LY6E Lymphocyte antigen 6E in Homo sapiens

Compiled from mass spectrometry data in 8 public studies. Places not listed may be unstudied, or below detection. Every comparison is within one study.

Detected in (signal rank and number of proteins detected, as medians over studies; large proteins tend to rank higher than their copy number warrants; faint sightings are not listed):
- bronchoalveolar lavage fluid  #820 of 4600 (1 study)
- fibroblasts  #2400 of 7600 (1 study)

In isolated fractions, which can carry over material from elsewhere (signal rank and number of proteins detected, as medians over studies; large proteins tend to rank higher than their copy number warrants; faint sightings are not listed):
- HCT116 cells, membranes  #820 of 3800 (1 study)
- angular gyrus, Sarkosyl-soluble fraction  #990 of 4000 (1 study)

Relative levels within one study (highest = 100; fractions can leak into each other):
- SH-4 cells 100, SK-MEL-3 cells 61, G-361 cells 40, SK-MEL-1 cells 33, down to A375 cells 5

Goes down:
- chronic heat stress 39 °C for 1 day vs 37 °C, Hsp90β knockout [human HEK293T cells]: 2.4× (n=3)
- chronic heat stress 39 °C for 4 days vs 37 °C, Hsp90β knockout [human HEK293T cells]: 1.6× (n=3)

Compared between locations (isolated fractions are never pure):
- isolated cerebral vessels vs bulk cortical tissue [cortical brain tissue of healthy adult humans]: 3.1× lower (n=4)
- immortalized HCMEC/D3 cells vs primary HBMVEC [Homo sapiens]: 6.6× higher (n=3)